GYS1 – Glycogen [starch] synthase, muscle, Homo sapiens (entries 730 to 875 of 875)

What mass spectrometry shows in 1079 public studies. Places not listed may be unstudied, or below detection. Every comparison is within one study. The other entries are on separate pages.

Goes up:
- day 13 of differentiation vs day 0 iPSCs — human Ff-I01 iPSCs differentiated into hepatocyte-like cells in 2D culture — 1.4-fold (n=3)
- day 17 of differentiation vs day 0 iPSCs — human Ff-I01 iPSCs differentiated into hepatocyte-like cells in 2D culture — 1.4-fold (n=2)
- day 21 of differentiation vs day 0 iPSCs — human Ff-I01 iPSCs differentiated into hepatocyte-like cells in 2D culture — 1.7-fold (n=3)
- differentiation day 2 (48 h) vs proliferating myoblasts (day -1) — immortalized human KM155C25 skeletal muscle satellite cells — 1.6-fold (n=3)
- differentiation day 3 (72 h) vs proliferating myoblasts (day -1) — immortalized human KM155C25 skeletal muscle satellite cells — 2.6-fold (n=3)
- differentiation day 4 (96 h) vs proliferating myoblasts (day -1) — immortalized human KM155C25 skeletal muscle satellite cells — 3.2-fold (n=3)
- aortic valve stenosis vs mitral valve regurgitation — left ventricular myocardial tissue of human adults — 1.6-fold (n=17)
- day 15 of differentiation vs day 0, wild type — human LUHMES cells differentiated towards neurons in culture — 1.8-fold (n=3)
- idiopathic pulmonary fibrosis vs control — lung tissue biopsies from adult patients — 1.6-fold (n=11)
- hypoxia (1% O2) vs normoxia — mitochondria isolated from human MCF-7 cells — 5-fold
- ruxolitinib vs untreated, both in hypoxia (1% O2) — mitochondria isolated from human MCF-7 cells — 1.7-fold
- palbociclib (7 days) vs DMSO, in serum-containing medium — human MDA-MB-231 breast cancer cells — 1.7-fold (n=2)
- palbociclib (7 days) vs DMSO, serum-free medium for the last 24 h — human MDA-MB-231 breast cancer cells — 1.6-fold (n=3)
- PMA (96 h) vs untreated — human MO3.13 oligodendroglial cell line — 5.9-fold (n=3)
- PMA vs untreated — human MO3.13 oligodendroglial cell line — 6.7-fold (n=3)
- day 10 vs day 1 of differentiation, without IGF1 — primary human myotubes differentiated in culture from skeletal muscle myoblasts in serum-free medium — 1.9-fold (n=4)
- day 10 vs day 1 of differentiation, with IGF1 — primary human myotubes differentiated in culture from skeletal muscle myoblasts in serum-free medium — 2.1-fold (n=4)
- pancreatoblastoma vs normal — formalin-fixed paraffin-embedded pancreas tissue from people — 1.7-fold (n=9)
- pancreatic ductal adenocarcinoma vs normal — formalin-fixed paraffin-embedded pancreas tissue from people — 1.8-fold (n=9)
- day 59 duct-like organoids vs day 13 pancreatic progenitors — pancreatic cells differentiated in vitro from human embryonic stem cell line HUES8 — 1.5-fold (n=3)
- PC3 prostate cancer cells vs benign RWPE-1 cells, both in MEM — human PC3 prostate cancer cells vs human RWPE-1 benign prostate epithelial cells — 1.9-fold (n=3)
- day 8 vs day 0 of neuronal induction, 2D culture — human ReNcell neural stem cells differentiated into neurons — 1.8-fold (n=2)
- day 18 vs day 0 of neuronal induction, 2D culture — human ReNcell neural stem cells differentiated into neurons — 1.8-fold (n=2)
- day 18 vs day 0 of neuronal induction, 3D culture — human ReNcell neural stem cells differentiated into neurons — 1.9-fold (n=2)
- palbociclib alone (enlarged) vs palbociclib plus Torin1 for 6 days — human RPE1 cells arrested in G1 with palbociclib — 1.4-fold (n=3)
- 10 µM TBBPA vs DMSO (4 days) — in vitro differentiated human SGBS adipocytes — 3.1-fold (n=4)
- 10 µM TCBPA vs DMSO (4 days) — in vitro differentiated human SGBS adipocytes — 3-fold (n=4)
- 10 µM TBBPA vs DMSO (8 days) — in vitro differentiated human SGBS adipocytes — 1.7-fold (n=4)
- 10 µM TCBPA vs DMSO (8 days) — in vitro differentiated human SGBS adipocytes — 1.5-fold (n=4)
- FT671 vs DMSO, undifferentiated — human SH-SY5Y neuroblastoma cells — 2.2-fold (n=3)
- 3D culture vs 2D culture — human SK-HEP-1 hepatocellular carcinoma cells — 2.4-fold (n=4)
- 2 days after wounding vs 1 day after wounding — full-thickness skin biopsies from leg wounds of healthy older adults — 1.4-fold (n=14)
- 7 days after wounding vs 1 day after wounding — full-thickness skin biopsies from leg wounds of healthy older adults — 1.4-fold (n=14)
- periprosthetic joint infection vs non-infectious arthroplasty failure — sonicate fluid from arthroplasty components removed at revision surgery from people — 9.8-fold (n=24)
- semantic dementia vs non-demented controls — laser-microdissected grey matter of temporal cortex from human post-mortem brain — 1.6-fold (n=22)
- TBXT-inhibiting DARPin D4 vs control DARPin E3_5, both with IGFBP3 knockout — human UM-Chor1 chordoma cells expressing Cas9 — 1.7-fold (n=3)

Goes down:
- osteogenic induction for 14 days vs growth medium (day 0), mock control cells — human ASC/TERT1 adipose-derived mesenchymal stem cells carrying an empty vector — 3.1-fold (n=3)
- osteogenic induction for 14 days vs growth medium (day 0), control shRNA cells — human ASC/TERT1 adipose-derived mesenchymal stem cells carrying a control shRNA vector — 4.8-fold (n=3)
- EBV infection (2 days) vs uninfected — primary B cells isolated from human peripheral blood and cultured — 1.3-fold (n=3)
- ARDS vs healthy control — sorted CD14++CD16- classical blood monocytes of adults — 2.8-fold (n=4)
- c9+FTLD-TDP vs healthy control — brain tissue from human donors — 1.8-fold (n=10)
- IMT1 (96 h) vs untreated — cultured human cancer cells — 1.4-fold (n=5)
- 48 h after BCR stimulation vs before stimulation — primary chronic lymphocytic leukemia B cells from peripheral blood of patients, cultured ex vivo — 1.5-fold (n=6)
- STM METTL3 inhibitor vs DMSO — secreted proteins in conditioned medium of cultured human cells — 1.7-fold (n=4)
- invasive carcinoma vs FOXJ1-negative epithelium — laser-microdissected epithelial cells from human fallopian tube lesions and high-grade serous carcinoma — 1.5-fold (n=6)
- indisulam (24 h) vs DMSO — human HCT116 cells — 1.5-fold (n=6)
- chronic heat stress 39 °C for 1 day vs 37 °C, wild type — human HEK293T cells — 1.6-fold (n=3)
- chronic heat stress 39 °C for 4 days vs 37 °C, Hsp90α knockout — human HEK293T cells — 1.7-fold (n=3)
- 50 µM mitragynine (24 h) vs DMSO vehicle — human HT-29 colorectal adenocarcinoma cells — 1.6-fold (n=5)
- iPSC 201B7 vs parental dermal fibroblasts — human induced pluripotent stem cells 201B7 vs human dermal fibroblasts HDF1388 in culture — 1.6-fold (n=3)
- hepatocellular carcinoma tumor vs adjacent non-tumor tissue — liver tissue from patients with hepatocellular carcinoma — 3.5-fold (n=124)
- hepatocellular carcinoma tumor vs adjacent non-tumorous liver — immune cell-depleted cell pellets (tumor, hepatocyte and stromal cells) from liver tissue of patients with hepatocellular carcinoma — 2.4-fold (n=29)
- doxycycline-induced expanded PABPN1 (Ala16) vs vehicle — soluble nuclear fraction of human MB135 myoblasts with inducible PABPN1 Ala16 — 2-fold (n=3)
- MDA-MB-231 triple-negative breast cancer cells vs non-tumorigenic MCF-10A cells — human MDA-MB-231 breast cancer cells vs human MCF-10A breast epithelial cells — 2.7-fold (n=9)
- 500 nM brequinar (7 days) vs DMSO — human PaTu-8902 pancreatic cancer cells — 1.5-fold (n=3)
- 5 uM brequinar (7 days) vs DMSO — human PaTu-8902 pancreatic cancer cells — 1.5-fold (n=3)
- castration-resistant LNCaP-AI vs hormone-naive LNCaP tumours — orthotopic tumours from human LNCaP prostate cancer cells grown in the prostate of male nude mice — 3.4-fold (n=3)
- JNJ-64619178 plus indisulam (96 h) vs DMSO — human PSN1 pancreatic cancer cells — 1.6-fold (n=8)
- 48 h after enzymatic dissociation vs undissociated monolayer — human induced pluripotent stem cell-derived retinal pigment epithelium monolayers — 1.4-fold (n=3)
- 10 µM TBBPS vs DMSO (8 days) — in vitro differentiated human SGBS adipocytes — 1.6-fold (n=4)
- 10 µM TCBPS vs DMSO (8 days) — in vitro differentiated human SGBS adipocytes — 1.8-fold (n=4)
- differentiated vs undifferentiated, wild type — human SH-SY5Y neuroblastoma cells — 4.2-fold (n=3)
- retinoic acid in 3% FBS for 6 days vs undifferentiated — human SH-SY5Y neuroblastoma cells — 1.8-fold (n=3)
- SW620 vs SW480 cells — human SW620 colorectal adenocarcinoma cells vs human SW480 colorectal adenocarcinoma cells — 2-fold (n=3)

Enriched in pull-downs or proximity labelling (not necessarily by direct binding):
- V5-CT45 pull-down vs V5 alone — anti-V5 pull-downs from human COV318 ovarian cancer cells — quantified only in COV318 V5-CT45 (n=3)
- RPAP3 BioID vs EGFP BioID, with FBS — streptavidin pull-downs of BioID-labelled proteins from human Flp-In T-REx 293 cells — 2.6-fold (n=3)
- RPAP3 BioID vs EGFP BioID, starvation — streptavidin pull-downs of BioID-labelled proteins from human Flp-In T-REx 293 cells — 3-fold (n=3)
- PP1alpha pull-down vs GFP alone — Strep-Tactin pull-downs from human HEK293 Flp-In T-REx cells stably expressing Strep-HA tagged bait proteins — 7.6-fold (n=3)
- TwinStrep-AMPK alpha1 pull-down vs vector control pull-down — Strep affinity pull-downs from human HEK293T cells — 8.7-fold (n=3)
- H1.2 pull-down vs empty beads — Strep-Tactin pull-downs from human HEK293T cell lysate — 15-fold (n=3)
- GFP-PP1-NIPP1 pull-down vs GFP alone — anti-GFP pull-downs from human HEK293T cells — quantified only in GFP-PP1-NIPP1 (n=3)
- EV RNA-tagged pull-down vs control, 3 h co-incubation — RNA-binding protein pull-downs from human Jurkat T cells co-incubated with EVs from RBE cells — 13-fold (n=3)
- EV RNA-tagged pull-down vs control, 5 h co-incubation — RNA-binding protein pull-downs from human Jurkat T cells co-incubated with EVs from RBE cells — 12-fold (n=3)
- V5-CT45 pull-down vs V5 alone — anti-V5 pull-downs from human OVCAR5 ovarian cancer cells — 52-fold (n=3)

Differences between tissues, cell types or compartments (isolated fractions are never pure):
- primary adipocytes vs stromal vascular fraction — Homo sapiens — 2.6-fold higher (n=7)
- density fraction 4 (endo-lysosomal-enriched EVs) vs fraction 1 (plasma membrane-enriched EVs) — extracellular vesicles isolated by density gradient from postmortem brain tissue of individuals with Alzheimer's disease — 4-fold higher (n=8)
- density fraction 8 vs fraction 1 — extracellular vesicles isolated by density gradient from postmortem brain tissue of individuals with Alzheimer's disease — 7.3-fold higher (n=5)
- nucleus vs cytosol, resting cells — Homo sapiens CD4+ T cells — 5.7-fold lower (n=3)
- membrane/organelle fraction vs cytosol, resting cells — Homo sapiens CD4+ T cells — 3.5-fold lower (n=3)
- isolated cerebral vessels vs bulk cortical tissue — cortical brain tissue of healthy adult humans — 2.7-fold higher (n=4)
- exomeres vs extracellular vesicle pellet, 2D culture — conditioned medium of human DiFi colorectal cancer cells — 8.4-fold lower (n=3)
- supermeres vs extracellular vesicle pellet, 2D culture — conditioned medium of human DiFi colorectal cancer cells — quantified only in EV pellet 2D (n=3)
- exomeres vs extracellular vesicle pellet, 3D culture — conditioned medium of human DiFi colorectal cancer cells — 5.2-fold lower (n=3)
- supermeres vs extracellular vesicle pellet, 3D culture — conditioned medium of human DiFi colorectal cancer cells — quantified only in EV pellet 3D (n=3)
- FOXJ1-positive vs FOXJ1-negative epithelium — laser-microdissected epithelial cells from human fallopian tube lesions and high-grade serous carcinoma — 1.5-fold lower (n=25)
- fibroblasts vs iPSCs — Homo sapiens — 1.8-fold higher (n=3)
- foreskin fibroblasts vs H9 embryonic stem cells — Homo sapiens — 1.8-fold higher (n=3)
- foreskin fibroblasts vs HS980 embryonic stem cells — Homo sapiens — 2.1-fold higher (n=3)
- nuclear vs cytoplasmic fraction, mock-infected — Homo sapiens foreskin fibroblasts — 4.2-fold lower (n=3)
- immortalized HCMEC/D3 cells vs primary HBMVEC — Homo sapiens — 1.9-fold lower (n=3)
- microsomes vs cell lysate — human HEK293T cells expressing cleavable epitope-tagged REEP5 — 3.7-fold higher (n=3)
- microsomes vs cell lysate — human HEK293T cells expressing cleavable epitope-tagged SEC61b — 6.3-fold higher (n=3)
- HepG2 cells vs PH5CH hepatocytes — Homo sapiens — 3.1-fold lower (n=3)
- HLE cells vs PH5CH hepatocytes — Homo sapiens — 1.7-fold lower (n=3)
- HT-29 cells vs iPSCs — Homo sapiens — 3.6-fold higher (n=3)
- HUVECs vs iPSCs — Homo sapiens — 2.3-fold higher (n=3)
- neurites vs somata, wild-type ZNF804A — Homo sapiens iPSC-derived cortical neurons — 1.5-fold higher (n=5)
- 100,000 g pellet vs 10,000 g pellet — extracellular vesicles from conditioned medium of human Jurkat cells — 2.4-fold lower (n=3)
- CD44-negative GLAST-negative oligodendrocyte-like cells vs CD44-positive GLAST-positive astrocyte-like cells — sorted cells of the IDH1-mutant astrocytoma-derived line LGG275 after growth factor withdrawal — 1.6-fold lower (n=3)
- liver sinusoidal endothelial cells vs hepatocytes — Homo sapiens — 2.1-fold lower (n=3)
- low-density vs normal-density neutrophils, both after surgery — Homo sapiens — 1.8-fold lower (n=4)
- MoVes vs small EVs — extracellular vesicles from human MDA-MB-231 breast cancer cells — 3.1-fold lower (n=3)
- nucleus vs whole cell input — human neural stem cells — 3.2-fold lower (n=4)
- nucleus vs cytosol — human neural stem cells — 4.7-fold lower (n=4)
- hSYN1::dTomato+ neurons vs SOX2::EGFP+ progenitors at day 90 — Homo sapiens — 1.7-fold lower (n=3)
- RKO cells vs iPSCs — Homo sapiens — 2.6-fold higher (n=3)
- whole adipose tissue vs stromal vascular fraction — Homo sapiens — 1.8-fold higher (n=7)

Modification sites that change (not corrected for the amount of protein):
- S412 phosphorylation (P13807): DYRK1A(WT)-SFB overexpression vs parental — human RPE-1 retinal pigment epithelial cells — 1.4-fold higher (n=4)
- S641 phosphorylation (P13807): monkeypox virus infection (24 h) vs mock — human foreskin fibroblast HFF-1 cells — 1.9-fold lower (n=5)
- S641 phosphorylation (P13807): cisplatin for 24 h vs untreated, V5-CT45 cells — human OVCAR5 ovarian cancer cells — 1.6-fold higher (n=4)
- S641 phosphorylation (P13807): DYRK1A(WT)-SFB overexpression vs parental — human RPE-1 retinal pigment epithelial cells — 1.5-fold higher (n=4)
- S641 phosphorylation (P13807): kinase-dead DYRK1A(K188R)-SFB vs wild-type DYRK1A-SFB overexpression — human RPE-1 retinal pigment epithelial cells — 1.6-fold lower (n=4)
- S641 and/or S645 phosphorylation (P13807): DYRK1B-SFB overexpression (doxycycline, 36 h) vs DYRK1B control line — human RPE1 epithelial cells — 2.4-fold higher (n=2)
- S645 phosphorylation (P13807): 10% serum (10 min) vs untreated — human cardiac myocytes (HCM) in culture — 14-fold lower (n=4)
- S645 phosphorylation (P13807): monkeypox virus infection (24 h) vs mock — human foreskin fibroblast HFF-1 cells — 3.1-fold lower (n=5)
- S645 phosphorylation (P13807): DYRK1A(WT)-SFB overexpression vs parental — human RPE-1 retinal pigment epithelial cells — 1.6-fold higher (n=4)
- S645 phosphorylation (P13807): kinase-dead DYRK1A(K188R)-SFB vs wild-type DYRK1A-SFB overexpression — human RPE-1 retinal pigment epithelial cells — 1.8-fold lower (n=4)
- S645 phosphorylation (P13807): LB-100 (4 µM, 12 h) vs untreated — human SW-480 colorectal adenocarcinoma cells — 2.7-fold lower (n=4)
- S645 phosphorylation (P13807): hypertonic shock for 5 min vs untreated control — human WTC11 induced pluripotent stem cells in pluripotency medium — 7.8-fold higher (n=4)
- S652 phosphorylation (P13807): 2 µM rosiglitazone vs solvent control — differentiated human SGBS adipocytes at day 12 — 2.3-fold higher (n=4)
- S653 phosphorylation (P13807): hypoxia and glucose deprivation vs normoxia and glucose-replete — human 5637 bladder cancer cells — 2.4-fold higher (n=3)
- S653 phosphorylation (P13807): 2 µM rosiglitazone vs solvent control — differentiated human SGBS adipocytes at day 12 — 1.9-fold higher (n=4)
- S657 phosphorylation (P13807): hypoxia and glucose deprivation vs normoxia and glucose-replete — human 5637 bladder cancer cells — 2.4-fold higher (n=3)
- S657 phosphorylation (P13807): 2 µM rosiglitazone vs solvent control — differentiated human SGBS adipocytes at day 12 — 1.8-fold higher (n=4)
- S657 phosphorylation (P13807): MRTX1257 (24 h) vs DMSO — human SW837 colorectal cancer cells — 2.2-fold higher (n=4)
- S698 phosphorylation (P13807): CRP-XL (10 µg/ml, 5 min) vs resting — washed blood platelets from healthy adult volunteers — 1.9-fold higher (n=5)
- S698 phosphorylation (P13807): vvDD-IL2 vaccinia virus infection vs mock — human PANC-1 pancreatic carcinoma cells — 1.7-fold lower (n=4)
- S698 phosphorylation (P13807): USP7 inhibitor (2 h) vs untreated — human retinal pigment epithelial cells — 13-fold lower (n=3)
- S698 phosphorylation (P13807): USP7 inhibitor (4 h) vs untreated — human retinal pigment epithelial cells — 21-fold lower (n=2)
- S702 phosphorylation (P13807): vvDD-IL2 vaccinia virus infection vs mock — human PANC-1 pancreatic carcinoma cells — 1.7-fold lower (n=4)
- S710 phosphorylation (P13807): 10% serum (10 min) vs untreated — human HaCaT cells — 3.5-fold higher (n=4)
- S710 phosphorylation (P13807): advanced heart failure vs non-failing control — left ventricle myocardium of adult humans — 2.4-fold lower (n=8)
- S710 phosphorylation (P13807): MRTX1257 (24 h) vs DMSO — human MIA PaCa-2 pancreatic cancer cells — 1.4-fold higher (n=4)
- S710 phosphorylation (P13807): 10% serum (10 min) vs untreated — human MIA PaCa-2 cells — 2.6-fold higher (n=4)
- S710 phosphorylation (P13807): 2 µM rosiglitazone vs solvent control — differentiated human SGBS adipocytes at day 12 — 13-fold higher (n=4)
- S727 phosphorylation (P13807): CRP-XL (10 µg/ml, 5 min) vs resting — washed blood platelets from healthy adult volunteers — 1.7-fold higher (n=5)
- S727 phosphorylation (P13807): 10% serum (10 min) vs untreated — human cardiac myocytes (HCM) in culture — 3.8-fold higher (n=4)
- S727 phosphorylation (P13807): 10% serum (10 min) vs untreated — human DLD-1 cells — 1.6-fold higher (n=4)
- S727 phosphorylation (P13807): cisplatin for 24 h vs untreated, V5-CT45 cells — human OVCAR5 ovarian cancer cells — 3.1-fold higher (n=4)
- S727 phosphorylation (P13807): 2 µM rosiglitazone vs solvent control — differentiated human SGBS adipocytes at day 12 — quantified only in rosiglitazone (n=4)
- S727 phosphorylation (P13807): 1 day vs 0 min of differentiation — human pluripotent stem cells differentiating into cerebral organoids — 1.4-fold lower (n=4)
- S727 phosphorylation (P13807): 8 days vs 0 min of differentiation — human pluripotent stem cells differentiating into cerebral organoids — 1.6-fold lower (n=4)
- S731 phosphorylation (P13807): SARS-CoV-2 infection (24 h) vs mock — human A549-ACE2 cells — 2.8-fold higher (n=3)
- S731 phosphorylation (P13807): cisplatin for 24 h vs untreated, V5 control cells — human OVCAR5 ovarian cancer cells — 2.7-fold higher (n=4)
- S731 phosphorylation (P13807): cisplatin for 24 h vs untreated, V5-CT45 cells — human OVCAR5 ovarian cancer cells — 4.1-fold higher (n=4)
- Y405 tyrosine phosphorylation (P13807): 3-IB-PP1 (15 min) vs DMSO — human TMD8 B-cell lymphoma cells expressing analog-sensitive CSK-T266G — 1.5-fold lower (n=2)